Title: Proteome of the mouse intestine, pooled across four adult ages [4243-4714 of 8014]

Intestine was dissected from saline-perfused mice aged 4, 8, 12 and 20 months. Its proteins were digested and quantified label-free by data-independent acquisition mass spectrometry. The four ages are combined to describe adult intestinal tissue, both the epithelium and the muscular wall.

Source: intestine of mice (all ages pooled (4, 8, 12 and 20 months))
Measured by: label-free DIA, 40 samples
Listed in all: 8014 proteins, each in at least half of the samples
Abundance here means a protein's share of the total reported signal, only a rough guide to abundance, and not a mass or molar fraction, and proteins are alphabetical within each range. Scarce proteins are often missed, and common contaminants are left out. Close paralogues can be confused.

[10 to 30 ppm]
RIKEN cDNA 1700037H04 gene (1700037H04Rik); Actin-binding LIM protein 1 (Ablim1); 3-ketoacyl-CoA thiolase B, peroxisomal (Acaa1b); Acyl-Coenzyme A dehydrogenase family, member 12 (Acad12); Disintegrin and metalloproteinase domain-containing protein 17 (Adam17); Adenylate cyclase type 6 (Adcy6); Acireductone dioxygenase (Adi1); AFG1-like ATPase (Afg1l); 1-acyl-sn-glycerol-3-phosphate acyltransferase gamma (Agpat3); 1-acyl-sn-glycerol-3-phosphate acyltransferase delta (Agpat4); Protein ELYS (Ahctf1); Ferroptosis suppressor protein 1 (Aifm2); A kinase (PRKA) anchor protein 11 (Akap11); A-kinase anchor protein 13 (Akap13); A-kinase anchor protein 9 (Akap9); Aldehyde dehydrogenase family 3 member B1 (Aldh3b1); GDP-Man:Man(3)GlcNAc(2)-PP-Dol alpha-1,2-mannosyltransferase (Alg11); E3 ubiquitin-protein ligase AMFR (Amfr); AMP deaminase 3 (Ampd3); Anaphase-promoting complex subunit 2 (Anapc2); Angiopoietin-related protein 2 (Angptl2); Ankyrin-2 (Ank2); Ankyrin repeat and SAM domain-containing protein 1A (Anks1a).
Apolipoprotein C-II (Apoc2); DCC-interacting protein 13-beta (Appl2); RNA helicase aquarius (Aqr); ADP-ribosylation factor GTPase-activating protein 1 (Arfgap1); Rho GTPase-activating protein 12 (Arhgap12); Rho GTPase-activating protein 27 (Arhgap27); Rho guanine nucleotide exchange factor 2 (Arhgef2); Rho guanine nucleotide exchange factor 37 (Arhgef37); Rho guanine nucleotide exchange factor 5 (Arhgef5); ADP-ribosylation factor-like protein 2-binding protein (Arl2bp); Arylsulfatase A (Arsa); Activating signal cointegrator 1 complex subunit 2 (Ascc2); Autophagy protein 5 (Atg5); Renin receptor (Atp6ap2); Ataxin-10 (Atxn10); Advillin (Avil); BAG family molecular chaperone regulator 5 (Bag5); Branched-chain alpha-ketoacid dehydrogenase kinase (Bckdk); Bcl-2-like protein 1 (Bcl2l1); Carotenoid-cleaving dioxygenase, mitochondrial (Bco2); Bridging integrator 3 (Bin3); Biogenesis of lysosome-related organelles complex 1 subunit 5 (Bloc1s5); Biorientation of chromosomes in cell division protein 1 (Bod1).
BolA-like protein 3 (Bola3); BLOC-1-related complex subunit 5 (Borcs5); Lys-63-specific deubiquitinase BRCC36 (Brcc3); Ribosome biogenesis protein BRX1 homolog (Brix1); B box and SPRY domain-containing protein (Bspry); B-TFIID TATA-box-binding protein-associated factor 1 (Btaf1); Biotinidase (Btd); Calcium/calmodulin-dependent protein kinase type 1 (Camk1); Calmodulin-regulated spectrin-associated protein 3 (Camsap3); Caspase recruitment domain-containing protein 19 (Card19); Histone-arginine methyltransferase CARM1 (Carm1); Zinc finger protein castor homolog 1 (Casz1); Carbonyl reductase [NADPH] 2 (Cbr2); Coiled-coil domain-containing 121 (Ccdc121); Coiled-coil domain-containing protein 134 (Ccdc134); Coiled-coil domain-containing protein 97 (Ccdc97); Cyclin-K (Ccnk); CD48 antigen (Cd48); Translation initiation factor eIF2 assembly protein (Cdc123); Anaphase-promoting complex subunit CDC26 (Cdc26); Serine/threonine-protein kinase MRCK gamma (Cdc42bpg); Cyclin-dependent kinase 4 (Cdk4); Homeobox protein CDX-2 (Cdx2).
Chromodomain-helicase-DNA-binding protein 2 (Chd2); Neural cell adhesion molecule L1-like protein (Chl1); Probable cytosolic iron-sulfur protein assembly protein CIAO1 (Ciao1); Cytosolic iron-sulfur assembly component 2A (Ciao2a); Cytosolic iron-sulfur assembly component 3 (Ciao3); Lipid transferase CIDEB (Cideb); C-Maf-inducing protein (Cmip); Cytochrome c oxidase assembly factor 5 (Coa5); Conserved oligomeric Golgi complex subunit 4 (Cog4); COMM domain-containing protein 2 (Commd2); Cytochrome c oxidase assembly protein COX16 homolog, mitochondrial (Cox16); Carboxypeptidase N subunit 2 (Cpn2); Cleavage and polyadenylation specificity factor subunit 2 (Cpsf2); Histone lysine acetyltransferase CREBBP (Crebbp); Cytokine receptor-like factor 3 (Crlf3); Crooked neck-like protein 1 (Crnkl1); Rootletin (Crocc); Crystallin beta-gamma domain-containing 2 (Crybg2); Casein kinase II subunit alpha' (Csnk2a2); RNA polymerase II subunit A C-terminal domain phosphatase (Ctdp1); Cullin-4B (Cul4b); Pre-mRNA-splicing factor CWC22 homolog (Cwc22); Spliceosome-associated protein CWC27 homolog (Cwc27).
CWF19-like protein 1 (Cwf19l1); Cytochrome P450 2B19 (Cyp2b19); Cytochrome P450 2J6 (Cyp2j6); Cytohesin-2 (Cyth2); Disabled homolog 2 (Dab2); Death-associated protein 1 (Dap); DDB1- and CUL4-associated factor 1 (Dcaf1); ATP-dependent RNA helicase DDX18 (Ddx18); ATP-dependent RNA helicase DDX3Y (Ddx3y); Defensin, alpha, 42 (Defa42); Disco-interacting protein 2 homolog B (Dip2b); Exosome complex exonuclease RRP44 (Dis3); 5-hydroxymethyl-dUMP N-hydrolase (Dnph1); Dedicator of cytokinesis protein 8 (Dock8); Dolichyldiphosphatase 1 (Dolpp1); Dipeptidyl peptidase 9 (Dpp9); ATP-dependent RNA helicase homolog DQX1 (Dqx1); DNA damage-regulated autophagy modulator protein 2 (Dram2); D-aminoacyl-tRNA deacylase 1 (Dtd1); Decapping and exoribonuclease protein (Dxo); Evolutionarily conserved signaling intermediate in Toll pathway, mitochondrial (Ecsit); Enhancer of mRNA-decapping protein 3 (Edc3); Eukaryotic elongation factor 2 kinase (Eef2k).
Ephrin-B2 (Efnb2); Epidermal growth factor receptor (Egfr); Zinc phosphodiesterase ELAC protein 2 (Elac2); ETS-related transcription factor Elf-3 (Elf3); ER membrane protein complex subunit 4 (Emc4); Ectonucleotide pyrophosphatase/phosphodiesterase family member 1 (Enpp1); Ectonucleoside triphosphate diphosphohydrolase 7 (Entpd7); Band 4.1-like protein 1 (Epb41l1); Mammalian ependymin-related protein 1 (Epdr1); Exocyst complex component 1 (Exoc1); Exocyst complex component 4 (Exoc4); Exocyst complex component 5 (Exoc5); Exocyst complex component 8 (Exoc8); Exosome complex component RRP41 (Exosc4); Coagulation factor XII (F12); Tissue factor (F3); Protein FAM151A (Fam151a); Protein FAM50A (Fam50a); Fatty acyl-CoA reductase 2 (Far2); FAST kinase domain-containing protein 2, mitochondrial (Fastkd2); F-box/LRR-repeat protein 20 (Fbxl20); F-box only protein 2 (Fbxo2); F-BAR and double SH3 domains protein 2 (Fchsd2).
FYVE, RhoGEF and PH domain-containing protein 4 (Fgd4); FHF complex subunit HOOK interacting protein 2A (Fhip2a); FH1/FH2 domain-containing protein 1 (Fhod1); Flotillin-2 (Flot2); Forkhead box protein K1 (Foxk1); FERM domain-containing protein 8 (Frmd8); FYN-binding protein 1 (Fyb1); FYVE and coiled-coil domain-containing protein 1 (Fyco1); Gamma-aminobutyric acid receptor-associated protein (Gabarap); Galactose-3-O-sulfotransferase 2C (Gal3st2c); Polypeptide N-acetylgalactosaminyltransferase 6 (Galnt6); Guanylate-binding protein 3 (Gbp3); Ribosome-releasing factor 2, mitochondrial (Gfm2); Gamma-glutamylcyclotransferase (Ggct); Geranylgeranyl pyrophosphate synthase (Ggps1); Appetite-regulating hormone (Ghrl); PDZ domain-containing protein GIPC1 (Gipc1); Predicted gene 11639 (Gm11639); Predicted gene, 35339 (Gm35339); Glia maturation factor gamma (Gmfg); Guanine nucleotide-binding protein subunit beta-4 (Gnb4); Guanine nucleotide-binding protein G(I)/G(S)/G(O) subunit gamma-4 (Gng4); Vesicle transport protein GOT1A (Golt1a).
GPALPP motifs-containing protein 1 (Gpalpp1); Growth factor receptor-bound protein 7 (Grb7); Gremlin-1 (Grem1); G-rich sequence factor 1 (Grsf1); Glutamate-rich WD repeat-containing protein 1 (Grwd1); Glutathione S-transferase Mu 4 (Gstm4); Glycogen [starch] synthase, muscle (Gys1); Histocompatibility 2, Q region locus 2 (H2-Q2); Histidine--tRNA ligase, mitochondrial (Hars2); HEAT repeat-containing protein 5B (Heatr5b); Protein Hikeshi (Hikeshi); Adenosine 5'-monophosphoramidase HINT3 (Hint3); Hepatocyte nuclear factor 1-alpha (Hnf1a); GTPase HRas (Hras); Heat shock 70 kDa protein 1A (Hspa1a); Intercellular adhesion molecule 2 (Icam2); Indoleamine 2,3-dioxygenase 1 (Ido1); Interferon gamma receptor 1 (Ifngr1); Immunoglobulin heavy variable V1-18 (Ighv1-18); Immunoglobulin kappa variable 3-12 (Igkv3-12); Immunoglobulin kappa chain variable 8-24 (Igkv8-24); Interferon-inducible GTPase 1 (Iigp1); Inhibitor of nuclear factor kappa-B kinase-interacting protein (Ikbip).
NF-kappa-B essential modulator (Ikbkg); Pro-interleukin-16 (Il16); Alpha-internexin (Ina); Inositol polyphosphate-4-phosphatase type I A (Inpp4a); Inositol polyphosphate-5-phosphatase A (Inpp5a); Integrator complex subunit 11 (Ints11); E3 ubiquitin-protein ligase Itchy (Itch); T-cell immunomodulatory protein (Itfg1); Integrin alpha-L (Itgal); Integrin alpha-M (Itgam); Tyrosine-protein kinase JAK1 (Jak1); ER lumen protein-retaining receptor 2 (Kdelr2); Krueppel-like factor 5 (Klf5); Lymphocyte cytosolic protein 2 (Lcp2); RNA polymerase-associated protein LEO1 (Leo1); DNA ligase 3 (Lig3); Protein LLP homolog (Llph); VIP36-like protein (Lman2l); LIM and cysteine-rich domains protein 1 (Lmcd1); Lipase maturation factor 1 (Lmf1); Lanosterol synthase (Lss); Lymphocyte antigen 6A-2/6E-1 (Ly6a); Lysophospholipase-like protein 1 (Lyplal1).
m-AAA protease-interacting protein 1, mitochondrial (Maip1); Alpha-mannosidase 2C1 (Man2c1); C-Jun-amino-terminal kinase-interacting protein 3 (Mapk8ip3); MARVEL domain-containing protein 1 (Marveld1); Methyl-CpG-binding domain protein 3 (Mbd3); Muscleblind-like protein 2 (Mbnl2); Mini-chromosome maintenance complex-binding protein (Mcmbp); Mast cell protease 1 (Mcpt1); Mast cell protease 2 (Mcpt2); Mediator of RNA polymerase II transcription subunit 15 (Med15); Mediator of RNA polymerase II transcription subunit 4 (Med4); Microfibrillar-associated protein 1A (Mfap1a/Mfap1b); Microfibrillar-associated protein 2 (Mfap2); Mitochondrial fission factor (Mff); Alpha-1,3-mannosyl-glycoprotein 2-beta-N-acetylglucosaminyltransferase (Mgat1); Mitochondrial intermediate peptidase (Mipep); E3 ubiquitin-protein ligase makorin-1 (Mkrn1); Methylmalonic aciduria type A homolog, mitochondrial (Mmaa); MMS19 nucleotide excision repair protein homolog (Mms19); Mortality factor 4-like protein 1 (Morf4l1); Large ribosomal subunit protein uL15m (Mrpl15); Large ribosomal subunit protein uL3m (Mrpl3); Large ribosomal subunit protein uL30m (Mrpl30).
Large ribosomal subunit protein bL32m (Mrpl32); Large ribosomal subunit protein bL35m (Mrpl35); Large ribosomal subunit protein mL48 (Mrpl48); Large ribosomal subunit protein mL52 (Mrpl52); Large ribosomal subunit protein mL66 (Mrps18a); RNA-binding protein Musashi homolog 2 (Msi2); Macrophage-stimulating protein receptor (Mst1r); NADH-ubiquinone oxidoreductase chain 2 (mt-Nd2); Metastasis-associated protein MTA1 (Mta1); Transcription termination factor 3, mitochondrial (Mterf3); Mitochondrial fission process protein 1 (Mtfp1); Myotubularin-related protein 12 (Mtmr12); Myeloid differentiation primary response protein MyD88 (Myd88); Unconventional myosin-Ib (Myo1b); Myocardial zonula adherens protein (Myzap); N-alpha-acetyltransferase 38, NatC auxiliary subunit (Naa38); Alpha-N-acetylglucosaminidase (Naglu); N-acetylglucosamine-1-phosphodiester alpha-N-acetylglucosaminidase (Nagpa); Neuroblastoma-amplified sequence (Nbas); Nucleoporin NDC1 (Ndc1); Negative elongation factor B (Nelfb); Nuclear factor NF-kappa-B p100 subunit (Nfkb2); 60S ribosome subunit biogenesis protein NIP7 homolog (Nip7).
NLR family CARD domain-containing protein 4 (Nlrc4); Nucleolar protein 3 (Nol3); Nostrin (Nostrin); Neurogenic locus notch homolog protein 1 (Notch1); Nuclear receptor-binding protein (Nrbp1); Cytosolic purine 5'-nucleotidase (Nt5c2); Cytosolic Fe-S cluster assembly factor NUBP2 (Nubp2); NudC domain-containing protein 3 (Nudcd3); Tudor-interacting repair regulator protein (Nudt16l1); Nucleoporin Nup43 (Nup43); Nucleoredoxin (Nxn); NTF2-related export protein 2 (Nxt2); Protein O-GlcNAcase (Oga); Oxysterol-binding protein-related protein 2 (Osbpl2); OTU domain-containing protein 4 (Otud4); 3-oxoacyl-[acyl-carrier-protein] synthase, mitochondrial (Oxsm); Ig heavy chain V region 6.96 (P18528); Polyadenylate-binding protein (Pabpc6); Protein-arginine deiminase type-2 (Padi2); Serine/threonine-protein kinase PAK 3 (Pak3); Peptidyl-glycine alpha-amidating monooxygenase (Pam); Papilin (Papln); Poly(A) polymerase alpha (Papola).
Partitioning defective 3 homolog B (Pard3b); PAX3- and PAX7-binding protein 1 (Paxbp1); Protein polybromo-1 (Pbrm1); Pecanex-like protein 3 (Pcnx3); cGMP-dependent 3',5'-cyclic phosphodiesterase (Pde2a); [Pyruvate dehydrogenase [acetyl-transferring]]-phosphatase 2, mitochondrial (Pdp2); Pyruvate dehydrogenase phosphatase regulatory subunit, mitochondrial (Pdpr); p53 apoptosis effector related to PMP-22 (Perp); Pescadillo homolog (Pes1); Peroxisomal membrane protein PEX16 (Pex16); 6-phosphofructo-2-kinase/fructose-2,6-bisphosphatase 2 (Pfkfb2); Serine/threonine-protein phosphatase PGAM5, mitochondrial (Pgam5); Phosphoethanolamine/phosphocholine phosphatase (Phospho1); Phosphatidylinositol 4-kinase alpha (Pi4ka); GPI-anchor transamidase component PIGT (Pigt); GPI-anchor transamidase component PIGU (Pigu); Phosphatidylinositol 3-kinase regulatory subunit alpha (Pik3r1); Phosphatidylinositol 5-phosphate 4-kinase type-2 beta (Pip4k2b); Plakophilin-1 (Pkp1); Pleckstrin homology domain-containing family B member 2 (Plekhb2); Pleckstrin homology domain-containing family F member 2 (Plekhf2); Pleckstrin homology domain-containing family O member 2 (Plekho2); Phospholipid phosphatase 1 (Plpp1).
Bifunctional polynucleotide phosphatase/kinase (Pnkp); Calcium-independent phospholipase A2-gamma (Pnpla8); GDP-fucose protein O-fucosyltransferase 1 (Pofut1); DNA polymerase delta catalytic subunit (Pold1); DNA-directed RNA polymerases I and III subunit RPAC1 (Polr1c); DNA-directed RNA polymerase II subunit RPB7 (Polr2g); DNA-directed RNA polymerase II subunit RPB11 (Polr2j); POU domain, class 2, transcription factor 1 (Pou2f1); Liprin-beta-1 (Ppfibp1); Liprin-beta-2 (Ppfibp2); Serine/threonine-protein phosphatase PP1-gamma catalytic subunit (Ppp1cc); Serine/threonine-protein phosphatase 2A catalytic subunit beta isoform (Ppp2cb); Serine/threonine-protein phosphatase 2A 65 kDa regulatory subunit A beta isoform (Ppp2r1b); Lysosomal thioesterase PPT2 (Ppt2); Serine/threonine-protein kinase PRP4 homolog (Prp4k); Serine protease 30 (Prss30); Proteasome assembly chaperone 3 (Psmg3); Phosphatidylserine synthase 2 (Ptdss2); Phosphatidylglycerophosphatase and protein-tyrosine phosphatase 1 (Ptpmt1); Receptor-type tyrosine-protein phosphatase H (Ptprh); Pumilio homolog 2 (Pum2); Periodic tryptophan protein 1 homolog (Pwp1); Glycogen phosphorylase, liver form (Pygl).
UPF0598 protein C8orf82 homolog (Q8VE95); Uncharacterized protein C6orf132 homolog (Q91Z58); UPF0449 protein C19orf25 homolog (Q9D7E4); Uncharacterized protein C11orf98 homolog (Q9D937); Ras-related protein Rab-19 (Rab19); Ras-related protein Rab-32 (Rab32); Ras-related protein Rab-9A (Rab9a); Rab GTPase-activating protein 1 (Rabgap1); Rab5 GDP/GTP exchange factor (Rabgef1); Rab-like protein 3 (Rabl3); mRNA export factor (Rae1); RAS p21 protein activator 1 (Rasa1); Retinoblastoma-binding protein 5 (Rbbp5); RNA binding protein fox-1 homolog 2 (Rbfox2); Pre-mRNA-splicing factor RBM22 (Rbm22); RNA-binding protein 7 (Rbm7); Receptor expression-enhancing protein 3 (Reep3); Arginine-glutamic acid dipeptide repeats protein (Rere); Replication factor C subunit 2 (Rfc2); Regulator of G-protein signaling 9 (Rgs9); RILP-like protein 1 (Rilpl1); RAB7A-interacting MON1-CCZ1 complex subunit 1 (Rimoc1); E3 ubiquitin-protein ligase RING1 (Ring1).
Ribonuclease 4 (Rnase4); E3 ubiquitin-protein ligase RING2 (Rnf2); E3 ubiquitin-protein ligase BRE1B (Rnf40); Active regulator of SIRT1 (Rps19bp1); RRP12-like protein (Rrp12); U3 small nucleolar RNA-interacting protein 2 (Rrp9); Arginine/serine-rich coiled-coil protein 2 (Rsrc2); Protein S100-B (S100b); Secretory carrier-associated membrane protein 1 (Scamp1); Secretory carrier-associated membrane protein 5 (Scamp5); Short coiled-coil protein (Scoc); Secernin-1 (Scrn1); Septin-1 (Septin1); Septin-10 (Septin10); NK13 (Serpinb6b); SH2B adapter protein 1 (Sh2b1); Protein SHQ1 homolog (Shq1); Superkiller complex protein 3 (Skic3); Natural resistance-associated macrophage protein 2 (Slc11a2); Solute carrier family 12 member 9 (Slc12a9); Solute carrier family 2, facilitated glucose transporter member 1 (Slc2a1); Solute carrier family 35 member B1 (Slc35b1); Glucose-6-phosphate exchanger SLC37A2 (Slc37a2).
Metal cation symporter ZIP14 (Slc39a14); Sodium/myo-inositol cotransporter 2 (Slc5a11); Sodium- and chloride-dependent GABA transporter 3 (Slc6a11); Sodium- and chloride-dependent taurine transporter (Slc6a6); Sodium/calcium exchanger 1 (Slc8a1); Sodium/hydrogen exchanger 1 (Slc9a1); SWI/SNF-related matrix-associated actin-dependent regulator of chromatin subfamily A member 2 (Smarca2); Structural maintenance of chromosomes flexible hinge domain-containing protein 1 (Smchd1); Single-strand selective monofunctional uracil DNA glycosylase (Smug1); Protein-lysine N-trimethyltransferase SMYD5 (Smyd5); Synaptosomal-associated protein 25 (Snap25); Beta-1-syntrophin (Sntb1); Sorting nexin-27 (Snx27); Extracellular superoxide dismutase [Cu-Zn] (Sod3); Ankyrin repeat domain-containing protein SOWAHB (Sowahb); Spartin (Spart); Sterol regulatory element-binding protein 2 (Srebf2); Splicing regulatory glutamine/lysine-rich protein 1 (Srek1); Protein phosphatase Slingshot homolog 3 (Ssh3); Alpha-N-acetylgalactosaminide alpha-2,6-sialyltransferase 6 (St6galnac6); STAM-binding protein (Stambp); Signal transducer and transcription activator 6 (Stat6); Serine/threonine-protein kinase 3 (Stk3).
Striatin-4 (Strn4); Syntaxin-binding protein 6 (Stxbp6); Sulfotransferase 1C2 (Sult1c2); SUN domain-containing protein 1 (Sun1); Small VCP/p97-interacting protein (Svip); Pre-mRNA-splicing factor SYF2 (Syf2); Tyrosine-protein kinase SYK (Syk); Nesprin-1 (Syne1); Synaptogyrin-1 (Syngr1); Transcription initiation factor TFIID subunit 9 (Taf9); TBC1 domain family member 10A (Tbc1d10a); TBC1 domain family member 10B (Tbc1d10b); TBC1 domain family member 5 (Tbc1d5); TRPM8 channel-associated factor 2 (Tcaf2); Telomere length regulation protein TEL2 homolog (Telo2); Mitochondrial import inner membrane translocase subunit Tim17-B (Timm17b); Tubulo-interstitial nephritis antigen (Tinag); Transducin-like enhancer protein 3 (Tle3); Transmembrane protein 176B (Tmem176b); Transmembrane protein 256 (Tmem256); Transmembrane protein 45B (Tmem45b); TATA element modulatory factor (Tmf1); Tropomodulin-1 (Tmod1).
Transmembrane protease serine 3 (Tmprss3); DNA topoisomerase 2-alpha (Top2a); Torsin-1A (Tor1a); Tumor protein p63-regulated gene 1-like protein (Tprg1l); Trafficking protein particle complex subunit 1 (Trappc1); Trafficking protein particle complex subunit 2-like protein (Trappc2l); Trafficking protein particle complex subunit 6B (Trappc6b); Tripartite motif-containing protein 14 (Trim14); E3 ubiquitin-protein ligase TRIM47 (Trim47); Telomerase RNA component interacting RNase (Trir); tRNA methyltransferase 10 homolog C (Trmt10c); Tetraspanin-2 (Tspan2); Pre-rRNA-processing protein TSR1 homolog (Tsr1); Tetratricopeptide repeat protein 9C (Ttc9c); Tubulin gamma-1 chain (Tubg1); Golgi apparatus membrane protein TVP23 homolog B (Tvp23b); Thioredoxin domain-containing protein 15 (Txndc15); Thioredoxin domain-containing protein 9 (Txndc9); Ubiquitin-associated domain-containing protein 1 (Ubac1); Ubiquitin-conjugating enzyme E2 E2 (Ube2e2); Ubiquitin-protein ligase E3C (Ube3c); Ubiquitin conjugation factor E4 B (Ube4b); Putative E3 ubiquitin-protein ligase UBR7 (Ubr7).
UBX domain-containing protein 6 (Ubxn6); Uridine-cytidine kinase-like 1 (Uckl1); Ubiquitin-conjugating enzyme E2 variant 3 (Uevld); Ubiquinol-cytochrome c reductase complex assembly factor 1 (Uqcc1); Upstream stimulatory factor 1 (Usf1); Ubiquitin carboxyl-terminal hydrolase 16 (Usp16); Ubiquitin carboxyl-terminal hydrolase 24 (Usp24); U3 small nucleolar RNA-associated protein 18 homolog (Utp18); Small subunit processome component 20 homolog (Utp20); Protein VAC14 homolog (Vac14); Vesicle-associated membrane protein 5 (Vamp5); Vesicle-associated membrane protein 7 (Vamp7); Spermatogenesis-defective protein 39 homolog (Vipas39); Vacuolar ATPase assembly protein VMA22 (Vma22); Vacuolar protein sorting-associated protein 11 homolog (Vps11); Vacuolar protein sorting-associated protein 37B (Vps37b); Vacuolar protein sorting-associated protein 45 (Vps45); Serine/threonine-protein kinase VRK3 (Vrk3); von Willebrand factor A domain-containing protein 1 (Vwa1); WD repeat-containing protein 11 (Wdr11); WD repeat-containing protein 18 (Wdr18); WD repeat-containing protein 37 (Wdr37); WD repeat-containing protein WRAP73 (Wrap73).
Exportin-T (Xpot); X-ray repair cross-complementing protein 5 (Xrcc5); X-ray repair cross-complementing protein 6 (Xrcc6); Tyrosine--tRNA ligase, mitochondrial (Yars2); Protein YIF1A (Yif1a); Zinc finger and BTB domain-containing protein 7B (Zbtb7b); Zinc finger CCCH domain-containing protein 11A (Zc3h11a); Zinc finger CCCH domain-containing protein 14 (Zc3h14); Zinc finger C3HC-type protein 1 (Zc3hc1); DBIRD complex subunit ZNF326 (Znf326); Zinc finger protein 593 (Znf593); Zinc finger protein 638 (Znf638).